Title: SWI/SNF-related matrix-associated actin-dependent regulator of chromatin subfamily D member 1 (SMARCD1), Homo sapiens [Q96GM5] (entries 1 to 274 of 548)

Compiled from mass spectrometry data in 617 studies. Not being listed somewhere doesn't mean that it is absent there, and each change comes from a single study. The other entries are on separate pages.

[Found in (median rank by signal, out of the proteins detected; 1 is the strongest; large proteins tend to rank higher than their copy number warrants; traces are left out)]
iPSC-derived neural stem cells (Homo sapiens with Dengue virus) | #82 of 1500 (1 study)
iPSC-derived neural stem cells | #92 of 1500 (1 study)
iPSC-derived neural stem cells (Homo sapiens with Zika virus) | #94 of 1500 (1 study)
lung microvascular endothelial cells | #430 of 4600 (1 study)
iPSC-derived neuronal cells | #830 of 7600 (1 study)
embryoid bodies | #850 of 7200 (1 study)
stem cell-derived cerebral organoids | #750 of 5600 (1 study)
D283 Med cells | #1200 of 9600 (1 study)
K029A cells | #1000 of 6600 (1 study)
embryonic stem cells | #1100 of 7100 (6 studies, 840 to 1800)
Flp-In T-REx 293 cells | #1200 of 8300 (1 study)
saliva | #420 of 1000 (1 study)
HMy2.C1R cells | #1200 of 7700 (1 study)
NT2-D1 cells | #1000 of 4800 (1 study)
PeTa cells | #890 of 3700 (1 study)
Merkel cell carcinoma xenograft tumor (Homo sapiens with Mus musculus) | #1600 of 11000 (1 study)
mammary xenograft tumor (Homo sapiens with Mus musculus) | #1400 of 8100 (1 study)
MOLT-4 cells | #1100 of 5600 (2 studies, 1000 to 1300)
neural stem cells | #1400 of 8400 (2 studies, 1300 to 1600)
RC-K8 cells | #1400 of 7800 (1 study)
SK-N-BE(2) cells (Homo sapiens with Human alphaherpesvirus 3) | #1200 of 5600 (1 study)
iPS cells | #930 of 3400 (5 studies, 780 to 3000)
JJN-3 cells | #1500 of 8400 (1 study)
iPSC-derived podocytes | #950 of 3400 (1 study)
induced pluripotent stem cells | #1400 of 7300 (18 studies, middle half 1200 to 1700)
naive pluripotent stem cells | #1100 of 4300 (1 study)
iPSC-derived neural cells | #1500 of 8300 (1 study)
neural progenitor cells | #1300 of 5700 (5 studies, 730 to 1400)
H9 embryonic stem cells | #1200 of 4600 (1 study)
medulloblastoma | #1600 of 7700 (2 studies, 1500 to 1600)
iPSC-derived cardiomyocytes | #1400 of 6400 (4 studies, 740 to 1900)
hESC-derived organoids | #1500 of 7200 (1 study)
brain organoids (Homo sapiens with Oropouche virus) | #1300 of 5200 (1 study)
medulloblastoma tumor | #1700 of 8300 (1 study)
iPSC-derived dopaminergic neurons | #1700 of 8800 (1 study)
IMR-32 cells | #1000 of 3200 (1 study)
neurons | #1400 of 5800 (1 study)
double-positive cells | #1400 of 5800 (1 study)
NCI-H660 cells | #1800 of 9500 (1 study)
iPSC-derived cardiac cells | #1600 of 6800 (1 study)
cortical plate | #1000 of 2600 (1 study)
NCI-H929 cells | #1800 of 8500 (1 study)
induced neurons | #1700 of 6700 (4 studies, 1400 to 1900)
HT-1080 cells | #1900 of 8200 (3 studies, 1200 to 2900)
pluripotent stem cell-derived neurons | #1300 of 4100 (1 study)
BE(2)-C cells | #1500 of 5400 (2 studies, 1300 to 1700)
1411H cells | #960 of 2100 (1 study)
Ewing sarcoma cells | #1800 of 7300 (1 study)
diffuse intrinsic pontine glioma cells | #1100 of 2600 (1 study)
HPB-ALL cells | #1200 of 3200 (1 study)
SH-SY5Y cells | #1900 of 7100 (15 studies, middle half 1300 to 2200)
telencephalic organoids | #1700 of 5900 (1 study)
iPSC-derived midbrain progenitor cells | #1800 of 6700 (1 study)
SU-DIPGXIII cells | #1200 of 2600 (1 study)
Ewing sarcoma xenograft tumors (Homo sapiens with Mus musculus) | #1700 of 5600 (1 study)
NCI-H23 cells | #1800 of 6100 (2 studies, 1300 to 2200)
RH36 cells | #1500 of 4300 (1 study)
HFF-1 cells (Homo sapiens with Monkeypox virus) | #1300 of 3000 (1 study)
OCI-Ly1 cells | #2100 of 7900 (1 study)
cerebral organoids | #1600 of 5100 (8 studies, middle half 1400 to 2000)
TT cells | #2100 of 8100 (1 study)
HD-MB03 cells | #1500 of 4300 (2 studies, 1500 to 1600)
KARPAS-45 cells | #1400 of 3400 (1 study)
Huh7 cells (Homo sapiens with Severe acute respiratory syndrome coronavirus 2) | #2100 of 7600 (1 study)
SK-N-BE(2) cells | #1900 of 6600 (2 studies, 1100 to 2700)
ventricular zone | #1200 of 2600 (1 study)
Jurkat cells | #1900 of 6300 (16 studies, middle half 1400 to 2400)
293T cells | #2100 of 7600 (1 study)
A375 cells | #1900 of 6000 (13 studies, middle half 1700 to 2200)
neural stem cell spheroids | #1200 of 2600 (1 study)
LP-1 cells | #2200 of 8100 (1 study)
WaGa cells (Homo sapiens with Merkel cell polyomavirus) | #1600 of 4200 (1 study)
fibroblasts (Homo sapiens with Human betaherpesvirus 5) | #2000 of 6900 (1 study)
MD55A3 cells | #2100 of 7700 (1 study)
293T cells (Homo sapiens with Severe acute respiratory syndrome coronavirus 2) | #2100 of 7600 (1 study)
SaOS-2 cells | #1800 of 5400 (2 studies, 1400 to 2200)
Ishikawa cells | #2100 of 6800 (1 study)
placental villi | #1400 of 3200 (1 study)
brainstem organoids | #1400 of 3000 (1 study)
P12-ICHIKAWA cells | #1500 of 3300 (1 study)
iPSC-derived neurons | #2100 of 6800 (6 studies, 980 to 3500)
OPM-2 cells | #2300 of 8100 (1 study)
N/TERT-1 keratinocytes | #2100 of 6900 (1 study)
neuroblastoma cells | #1600 of 3800 (1 study)
MO3.13 cells | #1300 of 2400 (2 studies, 530 to 2000)
Huh7 cells (Homo sapiens with SARS coronavirus) | #2100 of 6500 (1 study)
cortical organoids | #1800 of 4900 (4 studies, 1400 to 3300)
KYSE-270 cells | #2400 of 8300 (1 study)
cervical squamous cell carcinoma cells | #2100 of 6300 (1 study)
H460 cells | #2100 of 6500 (1 study)
TEX cells | #2200 of 6800 (1 study)
stem cell-derived islets | #1800 of 4700 (1 study)
MEL202 R625G-DEG cells | #2400 of 7900 (1 study)
UM-UC-3 cells | #1800 of 4100 (2 studies, 1700 to 1800)
SUP-T1 cells | #1500 of 3100 (1 study)
HUVEC-CS cells | #2100 of 5900 (1 study)
pluripotent stem cells | #2100 of 5600 (1 study)
HaCaT cells (Homo sapiens with Human alphaherpesvirus 1) | #2200 of 6600 (1 study)
mature monocyte-derived dendritic cells (Homo sapiens with human herpesvirus 1) | #1700 of 3800 (1 study)
T-ALL cells | #1900 of 4800 (2 studies, 900 to 2900)
HSB-2 cells | #1600 of 3300 (1 study)
SK-N-BE(2)-C cells | #1900 of 4700 (1 study)
ES-2 cells | #1900 of 4800 (1 study)
A375R cells | #2100 of 5600 (1 study)
1321N1 cells | #2900 of 11000 (1 study)
PEER cells | #1700 of 3400 (1 study)
Huh7 cells (Homo sapiens with MERS coronavirus) | #2400 of 6900 (1 study)
iPSC-derived cardiomyocyte differentiation culture | #1900 of 4400 (1 study)
COR-L24 cells | #2700 of 8500 (1 study)
NBL-S cells | #1800 of 3900 (1 study)
LN-229 cells | #1600 of 2900 (1 study)
NALM-6 cells | #2700 of 8100 (1 study)
OVCAR-8 cells | #2400 of 6600 (1 study)
patient-derived glioblastoma cells | #1900 of 4100 (1 study)
OVCAR-3 cells | #2800 of 8700 (2 studies, 1500 to 4100)
HAP1 cells | #2500 of 7100 (11 studies, middle half 2000 to 3000)
Burkitt lymphoma tumor | #2100 of 4900 (1 study)
H1299 cells | #2600 of 7300 (3 studies, 2400 to 3200)
LUHMES cells | #2100 of 4700 (2 studies, 1800 to 2400)
HSMM-C3 cells | #1900 of 4100 (1 study)
H4 cells | #2200 of 5100 (1 study)
KBM-7 cells | #2700 of 7500 (1 study)
DAOY cells | #2400 of 5900 (2 studies, 2200 to 2600)
A549-ACE2 cells (Homo sapiens with Severe acute respiratory syndrome-related coronavirus) | #2300 of 5700 (1 study)
WM-266-4 cells | #1500 of 2500 (1 study)
MAST109 cells | #2900 of 8700 (1 study)
prostate cancer cells | #2400 of 5800 (2 studies, 1200 to 3500)
H1688 cells | #1400 of 2200 (1 study)
Mast97 cells | #2900 of 8700 (1 study)
T-REx-293 cells | #2600 of 7100 (2 studies, 2500 to 2800)
NLF cells | #1900 of 3600 (1 study)
CD4+ T cells | #2700 of 7700 (2 studies, 1800 to 3700)
frontal lobe | #1700 of 3000 (1 study)
glioma stem cells | #2900 of 8500 (2 studies, 2200 to 3500)
ERα-CALUX cells | #2100 of 4700 (1 study)
MNT-1 cells | #2400 of 5800 (2 studies, 1500 to 3300)
LN-18 cells | #1500 of 2300 (1 study)
lentoid bodies | #2900 of 8700 (1 study)
HFFF2 cells (Homo sapiens with Human betaherpesvirus 5) | #2600 of 6800 (1 study)
A549-hACE2 cells (Homo sapiens with Severe acute respiratory syndrome coronavirus 2) | #2600 of 6700 (1 study)
A549-hACE2 cells | #2600 of 6700 (1 study)
CCRF-CEM cells | #1900 of 3600 (1 study)
ChiPS4 cells | #2000 of 3900 (1 study)
A673 cells | #2400 of 5900 (2 studies, 1300 to 3600)
1BR3-hTERT cells | #2700 of 7400 (1 study)
trophectoderm-like cells | #3000 of 8600 (1 study)
kidney organoids | #1900 of 3500 (1 study)
Calu-3 cells | #2700 of 7400 (1 study)
A549 cells (Homo sapiens with Influenza A virus) | #3000 of 8600 (3 studies, 2400 to 4100)
UT-7 cells | #2500 of 5900 (1 study)
OVSAHO cells | #2300 of 5000 (1 study)
BT-549 cells | #2700 of 7000 (3 studies, 2100 to 3300)
SW620 cells | #2600 of 6500 (5 studies, 1800 to 3900)
renal proximal tubular epithelial cells | #2800 of 7500 (1 study)
renal proximal tubular epithelial cells (Homo sapiens with BK polyomavirus) | #2800 of 7500 (1 study)
HEK293T cells | #2600 of 6300 (28 studies, middle half 2200 to 3200)
A549-ACE2 cells (Homo sapiens with Severe acute respiratory syndrome coronavirus 2) | #2400 of 5700 (3 studies, 2400 to 2700)
dentate gyrus | #2300 of 4900 (1 study)
placental villi (Homo sapiens with Zika virus) | #1800 of 3200 (1 study)
SK-MEL-28 cells | #3400 of 11000 (1 study)
HEK293 cells | #2700 of 7100 (30 studies, middle half 2400 to 3100)
liver | #2700 of 7000 (2 studies, 140 to 5300)
Patu-T cells | #1700 of 2800 (1 study)
ALL-SIL cells | #1900 of 3300 (1 study)
KCNR cells | #3100 of 8700 (1 study)
iPSC-derived myoblasts | #2500 of 5700 (1 study)
HEK293T cells (Homo sapiens with Severe acute respiratory syndrome coronavirus 2) | #2400 of 5200 (1 study)
OV81.2 cells | #2800 of 7200 (1 study)
TIG-3 cells | #2700 of 6700 (1 study)
urothelial cells (Homo sapiens with BK polyomavirus) | #2900 of 7500 (1 study)
SCaBER cells | #2400 of 5400 (1 study)
A549-ACE2 cells | #2500 of 5700 (3 studies, 2400 to 2600)
temporal cortex | #2400 of 5300 (1 study)
HEL cells | #2500 of 5500 (1 study)
SK-MEL-147 cells | #3000 of 8000 (1 study)
LOUCY cells | #2000 of 3600 (1 study)
Calu-3 cells (Homo sapiens with Severe acute respiratory syndrome coronavirus 2) | #2900 of 7400 (1 study)
WM239A cells | #2900 of 7200 (1 study)
OV231 cells | #2900 of 7200 (1 study)
Ramos cells | #2500 of 5500 (4 studies, 1500 to 4000)
SK-MEL-239 cells | #2300 of 4700 (1 study)
KURAMOCHI cells | #2400 of 5100 (1 study)
OMM2.3 cells | #2000 of 3300 (1 study)
VCaP cells | #2700 of 6300 (2 studies)
Huh7 cells | #3000 of 7400 (9 studies, middle half 2000 to 3600)
SU.86.86 cells | #3100 of 7900 (1 study)
Caco-2 cells | #2900 of 6800 (3 studies, 2300 to 4500)
urothelial cells | #3000 of 7500 (1 study)
GAMG cells | #2900 of 7000 (2 studies, 2800 to 3100)
SUM159PT cells | #2700 of 6000 (4 studies, 1800 to 3500)
HEL92.1.7 cells | #2700 of 5800 (1 study)
small airway | #1800 of 2600 (1 study)
K562 cells | #2900 of 6900 (17 studies, middle half 2400 to 3200)
cultured cancer cells | #3200 of 8300 (1 study)
JeKo-1 cells | #2600 of 5500 (1 study)
LS180 cells | #3700 of 11000 (1 study)
induced hepatocytes | #2700 of 5900 (1 study)
iPSC-derived cortical neurons | #2700 of 5500 (2 studies, 2200 to 3100)
mobilized peripheral blood CD34+ cells | #3300 of 8300 (1 study)
SK-MEL-2 cells | #2900 of 6600 (1 study)
hTERT RPE-1 cells | #3200 of 7800 (2 studies, 3200 to 3300)
KM12 cells | #3000 of 6700 (1 study)
MelJuSo cells | #2600 of 5000 (2 studies, 1800 to 3400)
T24 cells | #3200 of 7700 (2 studies, 2400 to 4100)
intermediate monocytes | #2400 of 4100 (1 study)
NCI-H1568 cells | #3100 of 7200 (1 study)
dermal microvascular endothelial cells | #3000 of 6700 (2 studies, 2700 to 3400)
differentiated neural progenitor cells | #2900 of 5900 (1 study)
Flp-In 293 cells | #3300 of 7700 (1 study)
AMO-1 cells | #2700 of 5300 (1 study)
fibroblasts | #3200 of 7300 (3 studies, 3000 to 4400)
RS4;11 cells | #2900 of 5800 (1 study)
SW480 and SW620 cells | #2300 of 3700 (1 study)
pleura | #2800 of 5500 (1 study)
JHOC-5 cells | #3100 of 6900 (2 studies)
SEM cells | #3400 of 8100 (1 study)
LNCaP cells | #3300 of 7800 (2 studies, 2500 to 4200)
PANC-1 cells | #3400 of 7800 (3 studies, 2700 to 4300)
SKOV3-IP1 cells | #3000 of 6300 (1 study)
U937 cells | #3000 of 6100 (4 studies, 1600 to 3600)
hCMEC/D3 cells | #2800 of 5500 (2 studies, 1500 to 4100)
RD cells | #3400 of 7700 (2 studies, 2100 to 4600)
LS174T cells | #3000 of 6000 (1 study)
DLD-1 cells | #3100 of 6600 (5 studies, 1700 to 4500)
MKL-1 cells (Homo sapiens with Merkel cell polyomavirus) | #2400 of 3900 (1 study)
SCC-25 cells | #2200 of 3300 (1 study)
PEO1 cells | #3000 of 6300 (1 study)
NB1 cells | #3500 of 8300 (2 studies, 2600 to 4400)
HepG2 cells | #3200 of 7000 (16 studies, middle half 2800 to 3600)
HEK293 Flp-In cells | #3500 of 8400 (1 study)
AML cells | #2800 of 5400 (2 studies, 2500 to 3100)
MM6 cells | #3000 of 5900 (1 study)
KGN cells | #2300 of 3500 (1 study)
A549 cells (Homo sapiens with Human adenovirus C serotype 5) | #2900 of 5600 (1 study)
EA.hy926 cells | #3500 of 7900 (2 studies, 3200 to 3700)
SW1463 cells | #3600 of 8600 (1 study)
dental pulp stem cells | #2600 of 4400 (1 study)
Hep3B2.1-7 cells | #3200 of 6600 (1 study)
NB4 cells | #3000 of 6000 (1 study)
143B cells | #2700 of 4500 (1 study)
aortic smooth muscle cells | #2900 of 5300 (1 study)
germinal vesicle oocytes | #3100 of 6000 (1 study)
MM.1S cells | #3200 of 6400 (6 studies, 1900 to 4000)
KG-1a cells | #3100 of 6000 (1 study)
CD34+ hematopoietic stem/progenitor cells | #3300 of 7000 (1 study)
SW480 cells | #3600 of 8200 (4 studies, 2800 to 5300)
451Lu cells | #2500 of 4000 (1 study)
T cells | #2700 of 4600 (4 studies, 2100 to 3100)
CaOV3 cells | #2800 of 5000 (1 study)
THP-1 cells | #2900 of 5400 (6 studies, 2500 to 3500)
IGROV1 cells | #2900 of 5200 (1 study)
SK-OV-3 cells | #2800 of 4900 (2 studies, 2400 to 3200)
monocyte-derived mature dendritic cells (Homo sapiens with Human alphaherpesvirus 1) | #2500 of 3900 (1 study)
melanoma | #3500 of 7400 (2 studies, 3300 to 3600)
SD-1 cells | #3000 of 5700 (1 study)
peripheral blood leukocytes | #2600 of 4100 (1 study)
MCF10A cells | #3200 of 6300 (3 studies, 3000 to 3700)
HMC3 cells | #3700 of 8100 (2 studies, 3500 to 3800)
Caco-2 cells (Homo sapiens with Severe acute respiratory syndrome coronavirus 2) | #2900 of 5100 (4 studies, 2400 to 3400)
BT40 cells | #2800 of 4600 (1 study)
A549 cells | #3400 of 7100 (18 studies, middle half 3100 to 4000)
22Rv1 cells | #3200 of 6000 (5 studies, 2200 to 4300)
ovarian tumor | #3700 of 8100 (2 studies, 3600 to 3800)
foreskin fibroblasts | #3500 of 7200 (1 study)
U2OS cells | #3400 of 6700 (11 studies, middle half 2800 to 3700)
PC-3 cells | #3600 of 7500 (4 studies, 3000 to 4700)
MDA-MB-231-LM2 cells | #3100 of 5600 (1 study)
LGG275 astrocytoma cells | #3000 of 5300 (1 study)
bone marrow plasma cells | #3200 of 5900 (1 study)
CuFi-5 cells | #2500 of 3700 (1 study)
A2780 cells | #3600 of 7300 (3 studies, 2900 to 4300)
astrocytes (Homo sapiens with Human immunodeficiency virus 1 with Severe acute respiratory syndrome coronavirus 2) | #3100 of 5600 (1 study)
lymphoma cell lines | #4000 of 9100 (1 study)
RCC4 cells | #3300 of 6300 (1 study)